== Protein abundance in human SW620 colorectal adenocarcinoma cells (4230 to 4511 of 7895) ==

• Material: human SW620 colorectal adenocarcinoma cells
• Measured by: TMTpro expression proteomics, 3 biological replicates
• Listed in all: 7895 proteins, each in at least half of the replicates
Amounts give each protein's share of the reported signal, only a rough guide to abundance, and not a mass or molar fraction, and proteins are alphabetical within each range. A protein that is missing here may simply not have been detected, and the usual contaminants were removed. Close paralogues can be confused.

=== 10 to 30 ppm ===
Gene,Accession
ABRAXAS1,Q6UWZ7
ACTR8,Q9H981
ADGRG1,Q9Y653
AKT1S1,Q96B36
ALDOC,P09972
ALG13,Q9NP73
ALG2,Q9H553
ANAPC2,Q9UJX6
ARL2,P36404
ARL6IP5,O75915
ASAP2,O43150
ASF1B,Q9NVP2
ATG13,O75143
ATP11B,Q9Y2G3
ATP6V1F,Q16864
ATXN3,P54252
AZGP1,P25311
B2M,P61769
BAG3,O95817
BUB1B,O60566
C1orf52,Q8N6N3
CASC3,O15234
CASP7,P55210
CBX8,Q9HC52
CCDC88A,Q3V6T2
CCDC93,Q567U6
CCDC97,Q96F63
CCNY,Q8ND76
CDCA5,Q96FF9
CDKN2A,Q8N726
CEP76,Q8TAP6
CERS2,Q96G23
CFAP36,Q96G28
CHMP6,Q96FZ7
CHP1,Q99653
CIAO2A,Q9H5X1
CLYBL,Q8N0X4
CMC1,Q7Z7K0
CMC2,Q9NRP2
CMTR2,Q8IYT2
CMYA5,Q8N3K9
CNNM3,Q8NE01
CNOT4,O95628
COBL,O75128
COX15,Q7KZN9
CRTAP,O75718
CUEDC2,Q9H467
CUSTOS,Q96C57
DENND6A,Q8IWF6
DGUOK,Q16854
DHX34,Q14147
DMAP1,Q9NPF5
DNTTIP1,Q9H147
DOCK11,Q5JSL3
DPH7,Q9BTV6
DYNLT3,P51808
EHBP1L1,Q8N3D4
EIF1,P41567
ELOVL5,Q9NYP7
EMC4,Q5J8M3
EML3,Q32P44
ERCC5,P28715
ERGIC2,Q96RQ1
ESS2,Q96DF8
FAM204A,Q9H8W3
FAM210A,Q96ND0
FBLIM1,Q8WUP2
FHL1,Q13642
FNBP1,Q96RU3
FYCO1,Q9BQS8
GABPB1,Q06547
GALNS,P34059
GAP43,P17677
GAS6,Q14393
GATB,O75879
GCHFR,P30047
GLB1L2,Q8IW92
GOLGA7,Q7Z5G4
GPN1,Q9HCN4
GTF2A1,P52655
GTF2H2,Q13888
GUK1,Q16774
HERC1,Q15751
HGH1,Q9BTY7
HINT3,Q9NQE9
HOMER1,Q86YM7
HPCAL4,Q9UM19
HS1BP3,Q53T59
HSD17B8,Q92506
HUS1,O60921
ICAM1,P05362
ICAM2,P13598
IMPA2,O14732
ING4,Q9UNL4
INTS5,Q6P9B9
ISCU,Q9H1K1
ISG20L2,Q9H9L3
ISYNA1,Q9NPH2
ITGA3,P26006
ITSN1,Q15811
JADE3,Q92613
JMY,Q8N9B5
KCNAB1,Q14722
KDM4A,O75164
KDM5A,P29375
KDM6A,O15550
KIAA1671,Q9BY89
KLHDC4,Q8TBB5
LAGE3,Q14657
LAMTOR4,Q0VGL1
MBOAT2,Q6ZWT7
MBOAT7,Q96N66
MCAM,P43121
MCEE,Q96PE7
MDP1,Q86V88
MED25,Q71SY5
MED4,Q9NPJ6
MED8,Q96G25
METTL14,Q9HCE5
MID1IP1,Q9NPA3
MIER1,Q8N108
MLYCD,O95822
MMTAG2,Q9BU76
MOB2,Q70IA6
MOCS2,O96007
MOCS3,O95396
MORC3,Q14149
MPP7,Q5T2T1
MRPL54,Q6P161
MRPS21,P82921
MTCL1,Q9Y4B5
MTFP1,Q9UDX5
MTSS2,Q765P7
MVB12A,Q96EY5
NAA20,P61599
NAV2,Q8IVL1
NCKIPSD,Q9NZQ3
NCS1,P62166
NDC1,Q9BTX1
NDUFA13,Q9P0J0
NEMP1,O14524
NENF,Q9UMX5
NF1,P21359
NGLY1,Q96IV0
NOTUM,Q6P988
NR2C2AP,Q86WQ0
NRBF2,Q96F24
NSMAF,Q92636
NSMCE1,Q8WV22
NSUN4,Q96CB9
NTPCR,Q9BSD7
NUDT15,Q9NV35
NUDT2,P50583
OTUD7B,Q6GQQ9
P3H1,Q32P28
PAIP2,Q9BPZ3
PALLD,Q8WX93
PARD3,Q8TEW0
PCIF1,Q9H4Z3
PCLAF,Q15004
PDLIM3,Q53GG5
PDRG1,Q9NUG6
PHACTR4,Q8IZ21
PHLDB2,Q86SQ0
PIGS,Q96S52
PIK3C3,Q8NEB9
PLA2G15,Q8NCC3
PLEKHA1,Q9HB21
PLEKHA6,Q9Y2H5
POGK,Q9P215
POLR1F,Q3B726
POLR3D,P05423
POP4,O95707
POP7,O75817
POU2F1,P14859
PPP1R14B,Q96C90
PPP1R9B,Q96SB3
PRAF2,O60831
PRC1,O43663
PRKRIP1,Q9H875
PTP4A2,Q12974
PTPRF,P10586
PUS7L,Q9H0K6
RAB24,Q969Q5
RAB39B,Q96DA2
RAB4A,P20338
RAB5B,P61020
RAB8B,Q92930
RACGAP1,Q9H0H5
RAD1,O60671
RALBP1,Q15311
RANBP9,Q96S59
RAP1A,P62834
RB1CC1,Q8TDY2
RDH14,Q9HBH5
REL,Q04864
RER1,O15258
RETREG3,Q86VR2
RHOB,P62745
RHOC,P08134
RIDA,P52758
RIOX2,Q8IUF8
RIPOR1,Q6ZS17
RMC1,Q96DM3
RNF123,Q5XPI4
RPS19BP1,Q86WX3
RPS27L,Q71UM5
RPUSD4,Q96CM3
RREB1,Q92766
RWDD1,Q9H446
RXRB,P28702
SBF1,O95248
SCAMP2,O15127
SCRN3,Q0VDG4
SDHAF3,Q9NRP4
SELENOH,Q8IZQ5
SEMG1,P04279
SFXN4,Q6P4A7
SLAIN2,Q9P270
SLC25A29,Q8N8R3
SLC35A1,P78382
SLC35F6,Q8N357
SLC5A3,P53794
SLC7A6OS,Q96CW6
SMAD2,Q15796
SMG9,Q9H0W8
SMYD2,Q9NRG4
SNF8,Q96H20
SPANXB1,Q9NS25
SPINDOC,Q9BUA3
SRSF8,Q9BRL6
STEEP1,Q9H5V9
STRIP1,Q5VSL9
STRN4,Q9NRL3
SUZ12,Q15022
TAF12,Q16514
TAX1BP1,Q86VP1
TBC1D22A,Q8WUA7
TBC1D2B,Q9UPU7
TBCEL,Q5QJ74
TDP1,Q9NUW8
TDRKH,Q9Y2W6
TEX2,Q8IWB9
TM7SF3,Q9NS93
TMEM165,Q9HC07
TMEM245,Q9H330
TMEM30A,Q9NV96
TNIK,Q9UKE5
TOX4,O94842
TP53BP2,Q13625
TRAPPC1,Q9Y5R8
TRIM26,Q12899
TRIM47,Q96LD4
TRIP6,Q15654
TTC19,Q6DKK2
TTI2,Q6NXR4
TTYH3,Q9C0H2
TUBGCP6,Q96RT7
TVP23B,Q9NYZ1
UBE2F,Q969M7
UBIAD1,Q9Y5Z9
UPF3A,Q9H1J1
UQCC1,Q9NVA1
USF2,Q15853
UTP23,Q9BRU9
UVRAG,Q9P2Y5
VTI1A,Q96AJ9
WAC,Q9BTA9
WDR41,Q9HAD4
WDR91,A4D1P6
WDSUB1,Q8N9V3
ZBTB33,Q86T24
ZBTB7B,O15156
ZC3H7B,Q9UGR2
ZDHHC5,Q9C0B5
ZFP36L1,Q07352
ZNF318,Q5VUA4
ZNF512B,Q96KM6
ZNF687,Q8N1G0
ZNG1B,Q8IUF1
ZNHIT6,Q9NWK9
ZWINT,O95229